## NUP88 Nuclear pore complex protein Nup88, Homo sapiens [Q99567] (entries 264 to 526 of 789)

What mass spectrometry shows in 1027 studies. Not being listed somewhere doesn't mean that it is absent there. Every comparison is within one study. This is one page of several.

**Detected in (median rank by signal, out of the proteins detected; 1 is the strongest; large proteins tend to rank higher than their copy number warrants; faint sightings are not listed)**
  coronary artery endothelial cells: #1700 of 4800 (2 studies, 1300 to 2100)
  iPSC-derived microglia: #2000 of 6700 (2 studies, 1700 to 2300)
  LNCaP cells: #1700 of 5000 (8 studies, middle half 1400 to 2100)
  OE33 cells: #1800 of 5500 (1 study)
  DKFZ-BT40 cells: #1900 of 5600 (1 study)
  KG-1 cells: #1900 of 6000 (1 study)
  placental villi: #1400 of 3200 (1 study)
  Ewing sarcoma xenograft tumors (Homo sapiens with Mus musculus): #1900 of 5600 (1 study)
  HepG2 cells: #1900 of 5800 (21 studies, middle half 1600 to 2100)
  Calu-3 cells (Homo sapiens with Severe acute respiratory syndrome coronavirus 2): #2100 of 7400 (4 studies, 1700 to 2400)
  SW1710 cells: #1300 of 2500 (1 study)
  H460 cells: #2000 of 6500 (1 study)
  EA.hy926 cells: #2200 of 7900 (2 studies, 1800 to 2600)
  C-28/I2 cells: #1500 of 3800 (1 study)
  mobilized peripheral blood CD34+ cells: #2300 of 8300 (1 study)
  EOL-1 cells: #1900 of 5900 (1 study)
  liver sinusoidal endothelial cells: #2100 of 6800 (1 study)
  BE(2)-C cells: #1900 of 5400 (2 studies, 1000 to 2700)
  OECM-1 cells: #2100 of 6700 (1 study)
  H441 cells: #2200 of 7600 (3 studies, 1100 to 2300)
  MAST109 cells: #2400 of 8700 (1 study)
  imBMEP-A cells: #1500 of 3500 (1 study)
  UMRC-2 cells: #1200 of 2400 (1 study)
  SIG-M5 cells: #1900 of 5800 (1 study)
  neural stem cell spheroids: #1300 of 2600 (1 study)
  PLB-985 cells: #2000 of 5900 (1 study)
  PC-3 and PC-3M cells: #1300 of 2600 (1 study)
  iPSC-derived cardiomyocyte differentiation culture: #1700 of 4400 (1 study)
  MD55A3 cells: #2200 of 7700 (1 study)
  leukemic stem/progenitor cells: #2300 of 7800 (1 study)
  Mast97 cells: #2400 of 8700 (1 study)
  choroid plexus organoids: #2000 of 6300 (1 study)
  OCI cells: #1400 of 2900 (1 study)
  peripheral blood leukemia cells: #1900 of 5600 (3 studies, 1300 to 2100)
  Caco-2 cells: #1800 of 4900 (4 studies, 1400 to 2900)
  DU145 cells: #2000 of 6200 (2 studies, 1800 to 2200)
  U2OS cells: #1800 of 5000 (19 studies, middle half 1500 to 2000)
  colon organoids: #1900 of 5400 (2 studies, 1800 to 1900)
  MOLM-13 cells: #1800 of 4800 (4 studies, 940 to 2200)
  Panc 10.05 cells: #1900 of 5500 (1 study)
  T47D cells: #1900 of 5600 (5 studies, 1100 to 2200)
  JeKo-1 cells: #1900 of 5500 (1 study)
  iPSC-derived myoblasts: #2000 of 5700 (1 study)
  medulloblastoma tumor: #2400 of 8300 (1 study)
  endothelial colony forming cells: #2400 of 8300 (1 study)
  A549 cells (Homo sapiens with Severe acute respiratory syndrome coronavirus 2): #1700 of 4100 (4 studies, 1500 to 2200)
  HEK293T cells: #1900 of 5600 (40 studies, middle half 1400 to 2300)
  vertebra bone marrow: #1900 of 5400 (1 study)
  MEG-01 cells: #2200 of 7300 (2 studies, 2200 to 2300)
  BT12 cells: #1300 of 2400 (1 study)
  cortical plate: #1300 of 2600 (1 study)
  iPSC-derived astrocytes (Homo sapiens with JC polyomavirus): #2300 of 7600 (1 study)
  hCMEC/D3 cells: #1900 of 5500 (2 studies, 1900 to 2000)
  T cells: #1700 of 4000 (5 studies, 1200 to 1900)
  pelvis bone marrow: #1900 of 5500 (1 study)
  MCF10A cells: #2100 of 6300 (7 studies, 1500 to 2500)
  NCI-H292 cells: #2000 of 6000 (1 study)
  451Lu cells: #1700 of 4000 (1 study)
  MKN45 cells: #1300 of 2400 (1 study)
  placental villi (Homo sapiens with Zika virus): #1500 of 3200 (1 study)
  Ramos cells: #2000 of 5500 (4 studies, 1800 to 2300)
  KM12C cells: #2200 of 6800 (1 study)
  olfactory neuroepithelial cells: #1400 of 2900 (1 study)
  KARPAS-45 cells: #1500 of 3400 (1 study)
  brain endothelial cells: #2500 of 8500 (1 study)
  UPMM2 cells: #1500 of 3000 (1 study)
  OV231 cells: #2300 of 7200 (1 study)
  prostate cancer cells: #2400 of 8400 (2 studies, 2200 to 2700)
  HT-1080 cells: #1900 of 5000 (5 studies, 1400 to 2400)
  iPSC-derived astrocytes: #2200 of 6800 (4 studies, 1700 to 3000)
  HPAC cells: #2100 of 6100 (1 study)
  U937 cells: #2000 of 5800 (5 studies, 1100 to 2100)
  SK-MEL-2 cells: #2200 of 6600 (1 study)
  ventricular zone: #1400 of 2600 (1 study)
  SEM cells: #2400 of 8100 (1 study)
  iPSC-derived midbrain progenitor cells: #2200 of 6700 (1 study)
  22Rv1 cells: #1900 of 5100 (8 studies, middle half 1200 to 2300)
  CD4+ CAR-T cells: #1900 of 5100 (1 study)
  SET-2 cells: #2100 of 5900 (1 study)
  triple-negative breast cancer cells: #1300 of 2300 (1 study)
  MCF-7 cells: #1900 of 4800 (28 studies, middle half 1600 to 2300)
  SW48 cells: #1600 of 3400 (1 study)
  LUHMES cells: #1900 of 4700 (2 studies, 1500 to 2200)
  low-grade serous ovarian cancer cells: #1600 of 3400 (1 study)
  SK-BR-3 cells: #2000 of 5700 (2 studies, 1300 to 2800)
  NBL-S cells: #1700 of 3900 (1 study)
  OCI-AML3 cells: #1800 of 4300 (3 studies, 960 to 2200)
  MOLT-16 cells: #1600 of 3400 (1 study)
  myospheres: #1400 of 2500 (1 study)
  LS1034 cells: #2400 of 7900 (1 study)
  AMO-1 cells: #2000 of 5300 (1 study)
  PEER cells: #1600 of 3400 (1 study)
  cardiac endothelial cells: #2500 of 8400 (1 study)
  HLE-B3 cells: #1900 of 4600 (1 study)
  LS174T cells: #1900 of 4700 (2 studies, 1700 to 2100)
  THP-1 cells: #2000 of 5100 (15 studies, middle half 1800 to 2100)
  B-ALL cells: #1200 of 1800 (1 study)
  intestinal organoid monolayers (Homo sapiens with microbial community): #2200 of 6300 (1 study)
  ovarian tumor: #2400 of 7300 (3 studies, 2100 to 2600)
  WPMY-1 cells: #1500 of 3100 (1 study)
  CCRF-CEM cells: #1700 of 3600 (1 study)
  telencephalic organoids: #2100 of 5900 (1 study)
  NCI-H1975 cells: #2100 of 5500 (2 studies, 1800 to 2400)
  lung endothelial cells: #2600 of 8500 (1 study)
  kidney: #2200 of 6400 (1 study)
  cortical organoids: #2000 of 4900 (4 studies, 1400 to 2300)
  CHP-212 cells: #1200 of 1900 (1 study)
  lung: #2100 of 5800 (5 studies, 1600 to 3100)
  KCNR cells: #2600 of 8700 (1 study)
  RPTEC/TERT1 cells: #1600 of 3300 (2 studies, 1400 to 1800)
  MRC-5 cells: #1900 of 4700 (2 studies, 1900 to 2000)
  Caco-2 cells (Homo sapiens with Severe acute respiratory syndrome coronavirus 2): #2000 of 5100 (4 studies, 1700 to 2400)
  UT-7 cells: #2200 of 5900 (1 study)
  HEL92.1.7 cells: #2200 of 5800 (1 study)
  P12-ICHIKAWA cells: #1600 of 3300 (1 study)
  HFE145 cells: #1400 of 2400 (1 study)
  Jurkat cells: #2300 of 6300 (16 studies, middle half 1900 to 2600)
  mesangial cells: #2300 of 6800 (1 study)
  CD34+ bone marrow cells: #1800 of 4100 (1 study)
  EGI-1 cells: #2200 of 5800 (1 study)
  RT-112 cells: #1400 of 2600 (1 study)
  epithelial cells: #1500 of 2900 (1 study)
  liver endothelial cells: #2600 of 8400 (1 study)
  LN-229 cells: #1500 of 2900 (1 study)
  retinal pigment epithelium: #2400 of 7100 (1 study)
  ALL-SIL cells: #1600 of 3300 (1 study)
  myoblasts: #1300 of 2000 (1 study)
  blood outgrowth endothelial cells: #2600 of 8300 (1 study)
  pancreatic duct-like organoids: #2100 of 5200 (2 studies, 1900 to 2200)
  HFF-1 cells: #2100 of 5400 (3 studies, 1900 to 2300)
  pericytes: #2300 of 6500 (1 study)
  HPB-ALL cells: #1600 of 3200 (1 study)
  glioma stem cells: #2400 of 7000 (3 studies, 2200 to 3200)
  HCT116 cells: #2200 of 6000 (25 studies, middle half 1900 to 2500)
  skin-derived mast cells: #1800 of 4100 (1 study)
  K029A cells: #2300 of 6600 (1 study)
  iPSC-derived cardiomyocytes: #2300 of 6400 (4 studies, 1200 to 3400)
  SUP-T1 cells: #1600 of 3100 (1 study)
  iPSC-derived podocytes: #1700 of 3400 (1 study)
  trophectoderm stem cells: #1600 of 3000 (1 study)
  midbrain organoids: #2300 of 6300 (1 study)
  HFFF-TERT fibroblasts (Homo sapiens with human cytomegalovirus): #2200 of 5800 (1 study)
  PC-3 cells: #2200 of 5800 (10 studies, middle half 1900 to 2500)
  ECRF24 cells: #1700 of 3300 (1 study)
  WM-266-4 cells: #1400 of 2500 (1 study)
  HEL cells: #2200 of 5500 (1 study)
  SKOV3-IP1 cells: #2300 of 6300 (1 study)
  SiHa cells (Homo sapiens with Human papillomavirus type 16): #1800 of 3900 (1 study)
  pericytes (Homo sapiens with Severe acute respiratory syndrome coronavirus 2): #2400 of 6500 (1 study)
  Mono-Mac-6 cells: #2300 of 6000 (1 study)
  dermal lymphatic endothelial cells: #2000 of 4600 (1 study)
  kidney endothelial cells: #2700 of 8500 (1 study)
  colorectal cancer organoids: #2300 of 6300 (2 studies, 1500 to 3200)
  MM6 cells: #2300 of 5900 (1 study)
  OV81.2 cells: #2500 of 7200 (1 study)
  DLD-1 cells: #1900 of 4200 (8 studies, middle half 1500 to 2300)
  Panc-1 cells: #2400 of 6600 (5 studies, 1600 to 2700)
  low-grade serous ovarian carcinoma cell lines: #2200 of 5500 (1 study)
  VCaP cells: #2300 of 6300 (2 studies, 2000 to 2700)
  thymus: #1600 of 3100 (1 study)
  cerebral organoids: #2300 of 6100 (7 studies, 1800 to 2600)
  hepatic stellate cells: #2400 of 6400 (1 study)
  OMM2.3 cells: #1700 of 3300 (1 study)
  HPNE cells: #2100 of 4900 (1 study)
  tonsil: #2100 of 5000 (1 study)
  pericytes (Homo sapiens with Human immunodeficiency virus 1 with Severe acute respiratory syndrome coronavirus 2): #2400 of 6500 (1 study)
  KM12 cells: #2200 of 5500 (2 studies, 1900 to 2600)
  HFF-1 cells (Homo sapiens with Human betaherpesvirus 5): #2100 of 5100 (1 study)
  breast tumor: #2100 of 4700 (4 studies, 1500 to 2700)
  Ishikawa cells: #2500 of 6800 (1 study)
  CaOV3 cells: #2100 of 5000 (1 study)
  ChiPS4 cells: #1900 of 3900 (1 study)
  UPMM3 cells: #1700 of 3200 (1 study)
  aortic endothelial cells: #2400 of 6100 (2 studies)
  dentate gyrus: #2100 of 4900 (1 study)
  PL-21 cells: #2300 of 5700 (1 study)
  pancreatic stellate cells: #2000 of 4200 (1 study)
  esophagus: #2300 of 5900 (2 studies, 2100 to 2500)
  A1847 cells: #2000 of 4400 (1 study)
  RCC4 cells: #2400 of 6300 (1 study)
  pancreas: #2400 of 6300 (2 studies, 2200 to 2700)
  LOUCY cells: #1800 of 3600 (1 study)
  HSMM-C3 cells: #2000 of 4100 (1 study)
  keratinocytes: #2000 of 4200 (4 studies, 1600 to 2200)
  OKF6/TERT1 cells: #2000 of 4100 (1 study)
  melanoma: #2600 of 7300 (3 studies, 1900 to 3300)
  WM239A cells: #2600 of 7200 (1 study)
  KG-1a cells: #2400 of 6000 (1 study)
  mammary epithelial and breast cancer cell lines: #2000 of 4300 (1 study)
  OVSAHO cells: #2200 of 5000 (1 study)
  colorectal tumor: #2800 of 8000 (2 studies, 2600 to 3000)
  H4 neuroglioma cells: #1800 of 3500 (1 study)
  astrocytes (Homo sapiens with Human immunodeficiency virus 1 with Severe acute respiratory syndrome coronavirus 2): #2300 of 5600 (1 study)
  NCI-H838 cells: #1700 of 3100 (1 study)
  CD3+ T cells: #1700 of 3100 (1 study)
  LPS141 cells: #2500 of 6600 (1 study)
  A549-ACE2 cells (Homo sapiens with Severe acute respiratory syndrome-related coronavirus): #2400 of 5700 (1 study)
  pancreatic tumor: #2800 of 8200 (2 studies, 2800 to 2900)
  BT40 cells: #2100 of 4600 (1 study)
  iPSC-derived dopaminergic neurons: #3000 of 8800 (1 study)
  epidermis: #1600 of 2600 (1 study)
  CD8+ T cells: #1700 of 2800 (2 studies, 1600 to 1700)
  liver metastasis: #2700 of 7000 (1 study)
  HPAF-II cells: #2200 of 4900 (1 study)
  143B cells: #2100 of 4500 (1 study)
  dermal fibroblasts: #2400 of 5700 (8 studies, middle half 1900 to 2900)
  lung adenocarcinoma cells: #2700 of 7100 (2 studies, 740 to 4700)
  skin organoid epidermis: #2700 of 7100 (1 study)
  SW1990 cells: #2700 of 7000 (1 study)
  Hs 766T cells: #1700 of 2700 (1 study)
  renal proximal tubular epithelial cells (Homo sapiens with BK polyomavirus): #2800 of 7500 (1 study)
  ME-1 cells: #2400 of 5800 (1 study)
  internal thoracic artery endothelial cells: #1800 of 3000 (1 study)
  stem cell-derived islets: #2200 of 4700 (1 study)
  iPSC-derived neurons: #2600 of 6800 (6 studies, 1400 to 3900)
  LGG275 astrocytoma cells: #2400 of 5300 (1 study)
  T2 cells: #2200 of 4700 (1 study)
  HSB-2 cells: #1900 of 3300 (1 study)
  Caki-2 cells: #1900 of 3300 (1 study)
  KMS-34 cells: #2200 of 4700 (1 study)
  skin: #2300 of 5000 (4 studies, 2200 to 2900)
  trophoblast stem cells: #2400 of 5200 (2 studies, 2300 to 2400)
  regulatory T cells: #1800 of 3100 (1 study)
  ACH-3P cells: #1700 of 2600 (1 study)
  SKM-1 cells: #2500 of 6000 (1 study)
  SK-N-BE(2)-C cells: #2300 of 4700 (1 study)
  astrocytes (Homo sapiens with Severe acute respiratory syndrome coronavirus 2): #2500 of 5600 (1 study)
  conventional CD4+ T cells: #1800 of 3000 (1 study)
  renal proximal tubular epithelial cells: #2900 of 7500 (1 study)
  THP-1 macrophages: #2500 of 5500 (5 studies, 1300 to 3400)
  neuroblastoma cells: #2000 of 3800 (1 study)
  dental pulp stem cells: #2200 of 4400 (1 study)
  metastatic pancreatic ductal adenocarcinoma tumor: #2800 of 7000 (1 study)
  PL45 cells: #1700 of 2500 (1 study)
  iPSC-derived cardioids: #2200 of 4600 (1 study)
  Capan-2 cells: #2300 of 4900 (1 study)
  NCI-H1650 cells: #1900 of 3300 (1 study)
  kidney tubules: #2300 of 5000 (1 study)
  pancreatic neuroendocrine neoplasm: #2800 of 7000 (1 study)
  urothelial cells: #2900 of 7500 (1 study)
  synovial fibroblasts: #2600 of 6000 (1 study)
  ACHN cells: #2000 of 3400 (1 study)
  SNU-387 cells: #2700 of 6300 (2 studies, 2600 to 2700)
  articular chondrocytes: #2900 of 7200 (1 study)
  coronary artery smooth muscle cells: #2100 of 4000 (1 study)
  umbilical vein endothelial cells: #2600 of 5900 (3 studies, 1800 to 3300)
  synovial membrane: #2800 of 7000 (1 study)
  SeAx cells: #2000 of 3500 (1 study)
  craniopharyngioma: #2000 of 3600 (1 study)
  Caki-1 cells: #1800 of 2800 (2 studies, 1500 to 2100)
  astrocytes: #2200 of 4000 (3 studies, 1500 to 2500)
  VL-17A cells: #2700 of 6100 (1 study)
  endometrium: #2200 of 4000 (1 study)
  liver spheroids: #2600 of 5900 (1 study)
  HEK293A cells: #2300 of 4400 (1 study)
  MNT-1 cells: #2600 of 5800 (2 studies, 2200 to 3100)
  A431/CCKBR cells: #2100 of 3500 (1 study)
  urothelial cells (Homo sapiens with BK polyomavirus): #3000 of 7500 (1 study)
  SUIT-2 cells: #1700 of 2500 (1 study)
  WaGa cells (Homo sapiens with Merkel cell polyomavirus): #2300 of 4200 (1 study)
  AsPC-1 cells: #2600 of 5300 (2 studies, 2200 to 2900)
  HMEC-1 cells: #2000 of 3300 (1 study)
  skin mast cells: #1900 of 2900 (1 study)